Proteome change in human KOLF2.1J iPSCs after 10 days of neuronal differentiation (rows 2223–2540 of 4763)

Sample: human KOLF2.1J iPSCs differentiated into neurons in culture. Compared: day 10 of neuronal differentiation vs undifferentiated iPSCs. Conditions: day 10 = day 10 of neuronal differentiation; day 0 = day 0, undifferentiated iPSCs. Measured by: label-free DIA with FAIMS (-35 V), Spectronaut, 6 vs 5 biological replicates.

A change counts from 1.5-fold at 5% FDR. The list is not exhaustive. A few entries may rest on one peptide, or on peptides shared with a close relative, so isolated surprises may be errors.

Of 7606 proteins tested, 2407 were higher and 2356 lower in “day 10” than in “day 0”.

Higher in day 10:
ASTN2 – Astrotactin-2 [3.3-fold, 6/6 agree]
CBR4 – 3-oxoacyl-[acyl-carrier-protein] reductase [3.3-fold, 6/6 agree]
NCS1 – Neuronal calcium sensor 1 [3.3-fold, 6/6 agree]
ASPHD1 – Aspartate beta-hydroxylase domain-containing protein 1 [3.3-fold, 6/6 agree]
ADD1 – Alpha-adducin [3.3-fold, 6/6 agree]
NDUFB4 – NADH dehydrogenase [ubiquinone] 1 beta subcomplex subunit 4 [3.3-fold, 6/6 agree]
JAM3 – Junctional adhesion molecule C [3.3-fold, 6/6 agree]
ATP6V1D – V-type proton ATPase subunit D [3.3-fold, 6/6 agree]
LMF1 – Lipase maturation factor 1 [3.3-fold, 6/6 agree]
OCRL – Inositol polyphosphate 5-phosphatase OCRL [3.3-fold, 6/6 agree]
HARS2 – Histidine--tRNA ligase, mitochondrial [3.3-fold, 6/6 agree]
DHRS11 – Dehydrogenase/reductase SDR family member 11 [3.3-fold, 5/5 agree]
SNX11 – Sorting nexin-11 [3.3-fold, 6/6 agree]
CAMK2G – Calcium/calmodulin-dependent protein kinase type II subunit gamma [3.3-fold, 6/6 agree]
DYNC1LI1 – Cytoplasmic dynein 1 light intermediate chain 1 [3.3-fold, 6/6 agree]
AK3 – GTP:AMP phosphotransferase AK3, mitochondrial [3.3-fold, 6/6 agree]
MPRIP – Myosin phosphatase Rho-interacting protein [3.3-fold, 6/6 agree]
TMOD1 – Tropomodulin-1 [3.3-fold, 4/5 agree]
TMSB4X – Thymosin beta-4 [3.3-fold, 6/6 agree]
RNH1 – Ribonuclease inhibitor [3.3-fold, 6/6 agree]
LAMA5 – Laminin subunit alpha-5 [3.3-fold, 6/6 agree]
RAB35 – Ras-related protein Rab-35 [3.3-fold, 6/6 agree]
COX17 – Cytochrome c oxidase copper chaperone [3.3-fold, 6/6 agree]
ACTR10 – Actin-related protein 10 [3.3-fold, 6/6 agree]
PKDCC – Extracellular tyrosine-protein kinase PKDCC [3.3-fold, 6/6 agree]
PDE4DIP – Myomegalin [3.3-fold, 6/6 agree]
KCTD21 – BTB/POZ domain-containing protein KCTD21 [3.3-fold, 4/4 agree]
UBA1 – Ubiquitin-like modifier-activating enzyme 1 [3.3-fold, 6/6 agree]
B3GAT3 – Galactosylgalactosylxylosylprotein 3-beta-glucuronosyltransferase 3 [3.3-fold, 6/6 agree]
CUL5 – Cullin-5 [3.3-fold, 6/6 agree]
CTBP1 – C-terminal-binding protein 1 [3.3-fold, 6/6 agree]
OPTN – Optineurin [3.3-fold, 6/6 agree]
LRRC29 [3.2-fold, 5/5 agree]
EIPR1 – EARP and GARP complex-interacting protein 1 [3.2-fold, 6/6 agree]
AP2A2 – AP-2 complex subunit alpha-2 [3.2-fold, 6/6 agree]
POMT2 – Protein O-mannosyl-transferase 2 [3.2-fold, 6/6 agree]
FERRY3 – Ferry endosomal RAB5 effector complex subunit 3 [3.2-fold, 6/6 agree]
TWF1 – Twinfilin-1 [3.2-fold, 6/6 agree]
GALNT11 – Polypeptide N-acetylgalactosaminyltransferase 11 [3.2-fold, 6/6 agree]
MYADM – Myeloid-associated differentiation marker [3.2-fold, 6/6 agree]
VDAC2 – Non-selective voltage-gated ion channel VDAC2 [3.2-fold, 6/6 agree]
BORCS6 – BLOC-1-related complex subunit 6 [3.2-fold, 6/6 agree]
JAG1 – Protein jagged-1 [3.2-fold, 5/5 agree]
FUCA1 – Tissue alpha-L-fucosidase [3.2-fold, 6/6 agree]
CYP4X1 – Cytochrome P450 4X1 [3.2-fold, 6/6 agree]
RAB30 – Ras-related protein Rab-30 [3.2-fold, 6/6 agree]
AAK1 – AP2-associated protein kinase 1 [3.2-fold, 6/6 agree]
PTMS – Parathymosin [3.2-fold, 2/2 agree]
RALB – Ras-related protein Ral-B [3.2-fold, 6/6 agree]
NT5C2 – Cytosolic purine 5'-nucleotidase [3.2-fold, 6/6 agree]
ARHGAP35 – Rho GTPase-activating protein 35 [3.2-fold, 6/6 agree]
SLU7 – Pre-mRNA-splicing factor SLU7 [3.2-fold, 6/6 agree]
NAPG – Gamma-soluble NSF attachment protein [3.2-fold, 6/6 agree]
RAB3C – Ras-related protein Rab-3C [3.2-fold, 6/6 agree]
PTPN5 – Tyrosine-protein phosphatase non-receptor type 5 [3.2-fold, 6/6 agree]
GPHN – Gephyrin [3.2-fold, 6/6 agree]
PIK3C2B – Phosphatidylinositol 4-phosphate 3-kinase C2 domain-containing subunit beta [3.2-fold, 6/6 agree]
ZNF428 – Zinc finger protein 428 [3.2-fold, 6/6 agree]
MSI1 – RNA-binding protein Musashi homolog 1 [3.2-fold, 6/6 agree]
RDH13 – Retinol dehydrogenase 13 [3.2-fold, 6/6 agree]
IDH3G – Isocitrate dehydrogenase [NAD] subunit gamma, mitochondrial [3.2-fold, 6/6 agree]
GABARAP – Gamma-aminobutyric acid receptor-associated protein [3.2-fold, 6/6 agree]
RAB19 – Ras-related protein Rab-19 [3.2-fold, 6/6 agree]
SH2B2 – SH2B adapter protein 2 [3.2-fold, 6/6 agree]
PLEKHO1 – Pleckstrin homology domain-containing family O member 1 [3.2-fold, 6/6 agree]
HK1 – Hexokinase-1 [3.2-fold, 6/6 agree]
KDM1B – Lysine-specific histone demethylase 2 [3.2-fold, 6/6 agree]
TAOK2 – Serine/threonine-protein kinase TAO2 [3.2-fold, 6/6 agree]
GNG4 – Guanine nucleotide-binding protein G(I)/G(S)/G(O) subunit gamma-4 [3.2-fold, 6/6 agree]
CYB5R4 – Cytochrome b5 reductase 4 [3.2-fold, 6/6 agree]
ZNF316 – Zinc finger protein 316 [3.2-fold, 6/6 agree]
PFKM – ATP-dependent 6-phosphofructokinase, muscle type [3.2-fold, 6/6 agree]
PDE6D – Retinal rod rhodopsin-sensitive cGMP 3',5'-cyclic phosphodiesterase subunit delta [3.2-fold, 6/6 agree]
ZNF672 – Zinc finger protein 672 [3.2-fold, 5/5 agree]
DAPK1 – Death-associated protein kinase 1 [3.2-fold, 6/6 agree]
GNB5 – Guanine nucleotide-binding protein subunit beta-5 [3.2-fold, 6/6 agree]
DLST – Dihydrolipoyllysine-residue succinyltransferase component of 2-oxoglutarate dehydrogenase complex, mitochondrial [3.2-fold, 6/6 agree]
CABLES2 – CDK5 and ABL1 enzyme substrate 2 [3.1-fold, 6/6 agree]
GNAS – Guanine nucleotide-binding protein G(s) subunit alpha isoforms short [3.1-fold, 6/6 agree]
HINT2 – Adenosine 5'-monophosphoramidase HINT2 [3.1-fold, 6/6 agree]
GNS – N-acetylglucosamine-6-sulfatase [3.1-fold, 6/6 agree]
PRKRA – Interferon-inducible double-stranded RNA-dependent protein kinase activator A [3.1-fold, 6/6 agree]
TTC5 – Tetratricopeptide repeat protein 5 [3.1-fold, 6/6 agree]
SYN3 – Synapsin-3 [3.1-fold, 6/6 agree]
LRCH2 – Leucine-rich repeat and calponin homology domain-containing protein 2 [3.1-fold, 6/6 agree]
MMP16 – Matrix metalloproteinase-16 [3.1-fold, 6/6 agree]
INPP5E – Phosphatidylinositol polyphosphate 5-phosphatase type IV [3.1-fold, 6/6 agree]
SDF4 – 45 kDa calcium-binding protein [3.1-fold, 6/6 agree]
ZNF768 – Zinc finger protein 768 [3.1-fold, 6/6 agree]
ST6GAL1 – Beta-galactoside alpha-2,6-sialyltransferase 1 [3.1-fold, 5/5 agree]
RTL8C – Retrotransposon Gag-like protein 8C [3.1-fold, 6/6 agree]
PAFAH1B1 – Platelet-activating factor acetylhydrolase IB subunit beta [3.1-fold, 6/6 agree]
HDHD2 – Haloacid dehalogenase-like hydrolase domain-containing protein 2 [3.1-fold, 6/6 agree]
NLN – Neurolysin, mitochondrial [3.1-fold, 6/6 agree]
STMN3 – Stathmin-3 [3.1-fold, 6/6 agree]
SEMA4C – Semaphorin-4C [3.1-fold, 6/6 agree]
TBCEL – Tubulin-specific chaperone cofactor E-like protein [3.1-fold, 6/6 agree]
SACS – Sacsin [3.1-fold, 6/6 agree]
ATP6V1B2 – V-type proton ATPase subunit B, brain isoform [3.1-fold, 6/6 agree]
ALK – ALK tyrosine kinase receptor [3.1-fold, 6/6 agree]
PHF1 – PHD finger protein 1 [3.1-fold, 6/6 agree]
SDF2 – Stromal cell-derived factor 2 [3.1-fold, 6/6 agree]
QPRT – Nicotinate-nucleotide pyrophosphorylase [carboxylating] [3.1-fold, 6/6 agree]
TUBA4A – Tubulin alpha-4A chain [3.1-fold, 6/6 agree]
SLC30A9 – Proton-coupled zinc antiporter SLC30A9, mitochondrial [3.1-fold, 6/6 agree]
TPPP – Tubulin polymerization-promoting protein [3.1-fold, 6/6 agree]
ZSWIM6 – Zinc finger SWIM domain-containing protein 6 [3.1-fold, 6/6 agree]
TMEM30A – Cell cycle control protein 50A [3.1-fold, 6/6 agree]
AASDHPPT – L-aminoadipate-semialdehyde dehydrogenase-phosphopantetheinyl transferase [3.1-fold, 6/6 agree]
ACSF3 – Malonate--CoA ligase ACSF3, mitochondrial [3.1-fold, 6/6 agree]
ALDH4A1 – Delta-1-pyrroline-5-carboxylate dehydrogenase, mitochondrial [3.1-fold, 6/6 agree]
TAOK3 – Serine/threonine-protein kinase TAO3 [3.1-fold, 6/6 agree]
ZNF777 – Zinc finger protein 777 [3.1-fold, 4/4 agree]
PIGX – GPI alpha-1,4-mannosyltransferase I, stabilizing subunit [3.1-fold, 6/6 agree]
STMN1 – Stathmin [3.1-fold, 6/6 agree]
SLC30A1 – Proton-coupled zinc antiporter SLC30A1 [3-fold, 5/6 agree]
PIGA – Phosphatidylinositol N-acetylglucosaminyltransferase subunit A [3-fold, 6/6 agree]
VDAC3 – Non-selective voltage-gated ion channel VDAC3 [3-fold, 6/6 agree]
PRKAG1 – 5'-AMP-activated protein kinase subunit gamma-1 [3-fold, 6/6 agree]
MORC4 – MORC family CW-type zinc finger protein 4 [3-fold, 6/6 agree]
PUDP – Pseudouridine-5'-phosphatase [3-fold, 6/6 agree]
ABHD10 – Palmitoyl-protein thioesterase ABHD10, mitochondrial [3-fold, 6/6 agree]
GAREM1 – GRB2-associated and regulator of MAPK protein 1 [3-fold, 6/6 agree]
GBA1 – Lysosomal acid glucosylceramidase [3-fold, 6/6 agree]
ATAD2B – ATPase family AAA domain-containing protein 2B [3-fold, 6/6 agree]
KLHL24 – Kelch-like protein 24 [3-fold, 6/6 agree]
VPS26B – Vacuolar protein sorting-associated protein 26B [3-fold, 6/6 agree]
OSBPL6 – Oxysterol-binding protein-related protein 6 [3-fold, 6/6 agree]
LRRC28 – Leucine-rich repeat-containing protein 28 [3-fold, 4/5 agree]
RAB11FIP2 – Rab11 family-interacting protein 2 [3-fold, 6/6 agree]
PPFIA1 – PTPRF interacting protein alpha 1 [3-fold, 6/6 agree]
MEGF8 – Multiple epidermal growth factor-like domains protein 8 [3-fold, 6/6 agree]
UBQLN2 – Ubiquilin-2 [3-fold, 6/6 agree]
PODXL2 – Podocalyxin-like protein 2 [3-fold, 6/6 agree]
SOX11 – Transcription factor SOX-11 [3-fold, 6/6 agree]
WDR7 – WD repeat-containing protein 7 [3-fold, 6/6 agree]
ETHE1 – Persulfide dioxygenase ETHE1, mitochondrial [3-fold, 6/6 agree]
GGPS1 – Geranylgeranyl pyrophosphate synthase [3-fold, 6/6 agree]
A0A1W2PNV4 – Actin-related protein 2/3 complex subunit 1A [3-fold, 6/6 agree]
DENND2A – DENN domain-containing protein 2A [3-fold, 6/6 agree]
PITPNA – Phosphatidylinositol transfer protein alpha isoform [3-fold, 6/6 agree]
KLC4 – Kinesin light chain 4 [3-fold, 6/6 agree]
SEMA7A – Semaphorin-7A [3-fold, 6/6 agree]
NDUFV2 – NADH dehydrogenase [ubiquinone] flavoprotein 2, mitochondrial [3-fold, 6/6 agree]
NEUROD6 – Neurogenic differentiation factor 6 [3-fold, 4/5 agree]
PCBD2 – Pterin-4-alpha-carbinolamine dehydratase 2 [3-fold, 6/6 agree]
DYRK1A – Dual specificity tyrosine-phosphorylation-regulated kinase 1A [3-fold, 6/6 agree]
NDN – Necdin [3-fold, 6/6 agree]
RBM4B – RNA-binding protein 4B [3-fold, 6/6 agree]
ATP1A2 – Sodium/potassium-transporting ATPase subunit alpha-2 [3-fold, 6/6 agree]
BORCS5 – BLOC-1-related complex subunit 5 [3-fold, 6/6 agree]
PPP3CB – Serine/threonine-protein phosphatase 2B catalytic subunit beta isoform [3-fold, 6/6 agree]
DBNL – Drebrin-like protein [3-fold, 6/6 agree]
IQSEC1 – IQ motif and SEC7 domain-containing protein 1 [2.9-fold, 6/6 agree]
CRABP2 – Cellular retinoic acid-binding protein 2 [2.9-fold, 6/6 agree]
KIF3A – Kinesin-like protein KIF3A [2.9-fold, 6/6 agree]
MARCKS – Myristoylated alanine-rich C-kinase substrate [2.9-fold, 6/6 agree]
ALDH5A1 – Succinate-semialdehyde dehydrogenase, mitochondrial [2.9-fold, 6/6 agree]
ATP9A – Probable phospholipid-transporting ATPase IIA [2.9-fold, 6/6 agree]

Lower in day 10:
SLC16A1 – Monocarboxylate transporter 1 [2.7-fold, 6/6 agree]
NADK – NAD kinase [2.7-fold, 2/2 agree]
CENPP – Centromere protein P [2.7-fold, 5/5 agree]
IMP4 – U3 small nucleolar ribonucleoprotein protein IMP4 [2.7-fold, 6/6 agree]
RBBP7 – Histone-binding protein RBBP7 [2.7-fold, 6/6 agree]
RPS24 – Small ribosomal subunit protein eS24 [2.7-fold, 6/6 agree]
SET – Protein SET [2.7-fold, 6/6 agree]
DRG1 – Developmentally-regulated GTP-binding protein 1 [2.7-fold, 6/6 agree]
CNOT4 – CCR4-NOT transcription complex subunit 4 [2.7-fold, 6/6 agree]
POLR1E – DNA-directed RNA polymerase I subunit RPA49 [2.7-fold, 6/6 agree]
RBM23 – Probable RNA-binding protein 23 [2.7-fold, 5/5 agree]
PRUNE2 – Protein prune homolog 2 [2.7-fold, 2/2 agree]
EBNA1BP2 – Probable rRNA-processing protein EBP2 [2.7-fold, 6/6 agree]
PRKD3 – Serine/threonine-protein kinase D3 [2.7-fold, 6/6 agree]
CSE1L – Exportin-2 [2.7-fold, 6/6 agree]
UGP2 – UTP--glucose-1-phosphate uridylyltransferase [2.7-fold, 6/6 agree]
PALM3 – Paralemmin-3 [2.7-fold, 6/6 agree]
ELP6 – Elongator complex protein 6 [2.7-fold, 3/3 agree]
BRWD1 – Bromodomain and WD repeat-containing protein 1 [2.7-fold, 6/6 agree]
RPL3L – Ribosomal protein uL3-like [2.7-fold, 6/6 agree]
TMEM33 – Transmembrane protein 33 [2.7-fold, 6/6 agree]
CREBBP – CREB-binding protein [2.7-fold, 6/6 agree]
AKT1S1 – Proline-rich AKT1 substrate 1 [2.7-fold, 6/6 agree]
EEF2 – Elongation factor 2 [2.7-fold, 6/6 agree]
EIF2AK2 – Interferon-induced, double-stranded RNA-activated protein kinase [2.7-fold, 6/6 agree]
BAG2 – BAG family molecular chaperone regulator 2 [2.7-fold, 6/6 agree]
NUCKS1 – Nuclear ubiquitous casein and cyclin-dependent kinase substrate 1 [2.7-fold, 5/5 agree]
UGDH – UDP-glucose 6-dehydrogenase [2.7-fold, 6/6 agree]
PPAT – Amidophosphoribosyltransferase [2.7-fold, 6/6 agree]
TYW1B/TYW1 – S-adenosyl-L-methionine-dependent tRNA 4-demethylwyosine synthase TYW1B [2.7-fold, 5/5 agree]
REXO2 – Oligoribonuclease, mitochondrial [2.7-fold, 6/6 agree]
GATAD2A – Transcriptional repressor p66-alpha [2.7-fold, 6/6 agree]
POLR1H – DNA-directed RNA polymerase I subunit RPA12 [2.7-fold, 5/5 agree]
FASTKD3 – FAST kinase domain-containing protein 3, mitochondrial [2.7-fold, 5/5 agree]
GMDS – GDP-mannose 4,6 dehydratase [2.7-fold, 6/6 agree]
SMG7 – Nonsense-mediated mRNA decay factor SMG7 [2.7-fold, 6/6 agree]
ASB6 – Ankyrin repeat and SOCS box protein 6 [2.7-fold, 4/4 agree]
PSAT1 – Phosphoserine aminotransferase [2.7-fold, 6/6 agree]
NUDT9 – ADP-ribose pyrophosphatase, mitochondrial [2.7-fold, 6/6 agree]
BRD4 – Bromodomain-containing protein 4 [2.7-fold, 6/6 agree]
CC2D1B – Coiled-coil and C2 domain-containing protein 1B [2.7-fold, 6/6 agree]
UBR2 – E3 ubiquitin-protein ligase UBR2 [2.7-fold, 6/6 agree]
TRIM28 – Transcription intermediary factor 1-beta [2.7-fold, 6/6 agree]
NUP50 – Nuclear pore complex protein Nup50 [2.7-fold, 6/6 agree]
PPP1R12A – Protein phosphatase 1 regulatory subunit 12A [2.7-fold, 6/6 agree]
GNL3L – Guanine nucleotide-binding protein-like 3-like protein [2.7-fold, 6/6 agree]
DDX52 – Probable ATP-dependent RNA helicase DDX52 [2.7-fold, 6/6 agree]
NSMCE1 – Non-structural maintenance of chromosomes element 1 homolog [2.7-fold, 5/5 agree]
XPO4 – Exportin-4 [2.7-fold, 6/6 agree]
MFAP1 – Microfibrillar-associated protein 1 [2.7-fold, 6/6 agree]
EIF3A – Eukaryotic translation initiation factor 3 subunit A [2.6-fold, 6/6 agree]
HAUS3 – HAUS augmin-like complex subunit 3 [2.6-fold, 6/6 agree]
CHD1 – Chromodomain-helicase-DNA-binding protein 1 [2.6-fold, 6/6 agree]
POLR1D – DNA-directed RNA polymerases I and III subunit RPAC2 [2.6-fold, 5/5 agree]
CLDN12 – Claudin-12 [2.6-fold, 6/6 agree]
RIOX1 – Ribosomal oxygenase 1 [2.6-fold, 6/6 agree]
TIMP3 – Metalloproteinase inhibitor 3 [2.6-fold, 4/5 agree]
CHKA – Choline kinase alpha [2.6-fold, 6/6 agree]
DCAF16 – DDB1- and CUL4-associated factor 16 [2.6-fold, 2/2 agree]
L3MBTL2 – Lethal(3)malignant brain tumor-like protein 2 [2.6-fold, 6/6 agree]
HMGCR – 3-hydroxy-3-methylglutaryl-coenzyme A reductase [2.6-fold, 6/6 agree]
DHX29 – ATP-dependent RNA helicase DHX29 [2.6-fold, 6/6 agree]
MRC2 – C-type mannose receptor 2 [2.6-fold, 6/6 agree]
TRMT112 – Multifunctional methyltransferase subunit TRM112-like protein [2.6-fold, 6/6 agree]
RAD21 – Double-strand-break repair protein rad21 homolog [2.6-fold, 6/6 agree]
FBLN1 – Fibulin-1 [2.6-fold, 6/6 agree]
BOLA3 – BolA-like protein 3 [2.6-fold, 4/4 agree]
TAF1C – TATA box-binding protein-associated factor RNA polymerase I subunit C [2.6-fold, 6/6 agree]
EIF1AD – Probable RNA-binding protein EIF1AD [2.6-fold, 6/6 agree]
GCC2 – GRIP and coiled-coil domain-containing protein 2 [2.6-fold, 6/6 agree]
SMARCAL1 – SWI/SNF-related matrix-associated actin-dependent regulator of chromatin subfamily A-like protein 1 [2.6-fold, 6/6 agree]
RPS3A – Small ribosomal subunit protein eS1 [2.6-fold, 6/6 agree]
SPPL2A – Signal peptide peptidase-like 2A [2.6-fold, 6/6 agree]
MAPK14 – Mitogen-activated protein kinase 14 [2.6-fold, 6/6 agree]
POM121 – Nuclear envelope pore membrane protein POM 121 [2.6-fold, 6/6 agree]
METTL18 – Histidine protein methyltransferase 1 homolog [2.6-fold, 6/6 agree]
IPO5 – Importin-5 [2.6-fold, 6/6 agree]
CLNS1A – Methylosome subunit pICln [2.6-fold, 6/6 agree]
SPAG7 – Sperm-associated antigen 7 [2.6-fold, 6/6 agree]
CERS2 – Ceramide synthase 2 [2.6-fold, 5/5 agree]
QPCTL – Glutaminyl-peptide cyclotransferase-like protein [2.6-fold, 6/6 agree]
STX10 – Syntaxin-10 [2.6-fold, 2/2 agree]
RASA2 – Ras GTPase-activating protein 2 [2.6-fold, 6/6 agree]
ITGAV – Integrin alpha-V [2.6-fold, 6/6 agree]
PDXDC1 – Pyridoxal-dependent decarboxylase domain-containing protein 1 [2.6-fold, 6/6 agree]
C9orf78 – Splicing factor C9orf78 [2.6-fold, 6/6 agree]
BSG – Basigin [2.6-fold, 6/6 agree]
MDM1 – Nuclear protein MDM1 [2.6-fold, 2/2 agree]
CSTF3 – Cleavage stimulation factor subunit 3 [2.6-fold, 6/6 agree]
PPP1CA – Serine/threonine-protein phosphatase PP1-alpha catalytic subunit [2.6-fold, 6/6 agree]
RPS20 – Small ribosomal subunit protein uS10 [2.6-fold, 6/6 agree]
CECR2 – Chromatin remodeling regulator CECR2 [2.6-fold, 6/6 agree]
ANKZF1 – tRNA endonuclease ANKZF1 [2.6-fold, 6/6 agree]
NCKIPSD – NCK-interacting protein with SH3 domain [2.6-fold, 6/6 agree]
MTPAP – Poly(A) RNA polymerase, mitochondrial [2.6-fold, 6/6 agree]
HMBS – Porphobilinogen deaminase [2.6-fold, 6/6 agree]
NOC2L – Nucleolar complex protein 2 homolog [2.6-fold, 6/6 agree]
MEPCE – 7SK snRNA methylphosphate capping enzyme [2.6-fold, 6/6 agree]
RPS6KA4 – Ribosomal protein S6 kinase alpha-4 [2.6-fold, 5/5 agree]
RPL6 – Large ribosomal subunit protein eL6 [2.6-fold, 6/6 agree]
DDX18 – ATP-dependent RNA helicase DDX18 [2.6-fold, 6/6 agree]
IP6K1 – Inositol hexakisphosphate kinase 1 [2.6-fold, 2/2 agree]
UCK1 – Uridine-cytidine kinase 1 [2.6-fold, 4/4 agree]
WDR59 – GATOR2 complex protein WDR59 [2.6-fold, 6/6 agree]
DCTD – Deoxycytidylate deaminase [2.6-fold, 6/6 agree]
LZTS2 – Leucine zipper putative tumor suppressor 2 [2.6-fold, 3/3 agree]
PCF11 – Pre-mRNA cleavage complex 2 protein Pcf11 [2.6-fold, 6/6 agree]
NUP153 – Nuclear pore complex protein Nup153 [2.6-fold, 6/6 agree]
NDOR1 – NADPH-dependent diflavin oxidoreductase 1 [2.6-fold, 6/6 agree]
ELP5 – Elongator complex protein 5 [2.6-fold, 5/5 agree]
GABPA – GA-binding protein alpha chain [2.5-fold, 6/6 agree]
TMTC3 – Protein O-mannosyl-transferase TMTC3 [2.5-fold, 6/6 agree]
HMGA1 – High mobility group protein HMG-I/HMG-Y [2.5-fold, 6/6 agree]
OS9 – Protein OS-9 [2.5-fold, 5/6 agree]
MDC1 – Mediator of DNA damage checkpoint protein 1 [2.5-fold, 6/6 agree]
RPL39/RPL39P5 – Large ribosomal subunit protein eL39 [2.5-fold, 6/6 agree]
SPAG5 – Sperm-associated antigen 5 [2.5-fold, 5/6 agree]
DCAF15 – DDB1- and CUL4-associated factor 15 [2.5-fold, 5/5 agree]
SQSTM1 – Sequestosome-1 [2.5-fold, 6/6 agree]
CEP55 – Centrosomal protein of 55 kDa [2.5-fold, 4/4 agree]
KLHL7 – Kelch-like protein 7 [2.5-fold, 6/6 agree]
NAA50 – N-alpha-acetyltransferase 50 [2.5-fold, 6/6 agree]
DNAJB12 – DnaJ homolog subfamily B member 12 [2.5-fold, 6/6 agree]
SLC5A6 – Sodium-dependent multivitamin transporter [2.5-fold, 6/6 agree]
RCE1 – CAAX prenyl protease 2 [2.5-fold, 6/6 agree]
DDX56 – Probable ATP-dependent RNA helicase DDX56 [2.5-fold, 6/6 agree]
CHMP4A – Charged multivesicular body protein 4a [2.5-fold, 6/6 agree]
NOC3L – Nucleolar complex protein 3 homolog [2.5-fold, 6/6 agree]
MOB3B – MOB kinase activator 3B [2.5-fold, 6/6 agree]
IVNS1ABP – Influenza virus NS1A-binding protein [2.5-fold, 6/6 agree]
WTAP – Pre-mRNA-splicing regulator WTAP [2.5-fold, 6/6 agree]
TDP1 – Tyrosyl-DNA phosphodiesterase 1 [2.5-fold, 6/6 agree]
GPN1 – GPN-loop GTPase 1 [2.5-fold, 6/6 agree]
GOLM1 – Golgi membrane protein 1 [2.5-fold, 6/6 agree]
CDC42EP2 – Cdc42 effector protein 2 [2.5-fold, 3/3 agree]
HMGN5 – High mobility group nucleosome-binding domain-containing protein 5 [2.5-fold, 6/6 agree]
ZNF462 – Zinc finger protein 462 [2.5-fold, 6/6 agree]
KDM3A – Lysine-specific demethylase 3A [2.5-fold, 6/6 agree]
MTHFS – 5-formyltetrahydrofolate cyclo-ligase [2.5-fold, 6/6 agree]
ELF2 – ETS-related transcription factor Elf-2 [2.5-fold, 5/5 agree]
TRAPPC2L – Trafficking protein particle complex subunit 2-like protein [2.5-fold, 5/5 agree]
WDR4 – tRNA (guanine-N(7)-)-methyltransferase non-catalytic subunit WDR4 [2.5-fold, 2/2 agree]
WDCP – WD repeat and coiled-coil-containing protein [2.5-fold, 6/6 agree]
MMP15 – Matrix metalloproteinase-15 [2.5-fold, 6/6 agree]
HSP90AB1 – Heat shock protein HSP 90-beta [2.5-fold, 6/6 agree]
MED26 – Mediator of RNA polymerase II transcription subunit 26 [2.5-fold, 5/5 agree]
PAPSS2 – Bifunctional 3'-phosphoadenosine 5'-phosphosulfate synthase 2 [2.5-fold, 6/6 agree]
NLRP7 – NACHT, LRR and PYD domains-containing protein 7 [2.5-fold, 6/6 agree]
ECI2 – Enoyl-CoA delta isomerase 2 [2.5-fold, 6/6 agree]
RPS6KA1 – Ribosomal protein S6 kinase alpha-1 [2.5-fold, 6/6 agree]
MAEA – E3 ubiquitin-protein transferase MAEA [2.5-fold, 6/6 agree]
NOP16 – Nucleolar protein 16 [2.5-fold, 6/6 agree]
NARF – Nuclear prelamin A recognition factor [2.5-fold, 2/2 agree]
UBR7 – Putative E3 ubiquitin-protein ligase UBR7 [2.5-fold, 6/6 agree]
RMND5A – E3 ubiquitin-protein transferase RMND5A [2.5-fold, 3/3 agree]
ECD – Protein ecdysoneless homolog [2.5-fold, 6/6 agree]
COIL – Coilin [2.5-fold, 6/6 agree]
CCDC25 – Coiled-coil domain-containing protein 25 [2.5-fold, 6/6 agree]
BCAM – Basal cell adhesion molecule [2.5-fold, 6/6 agree]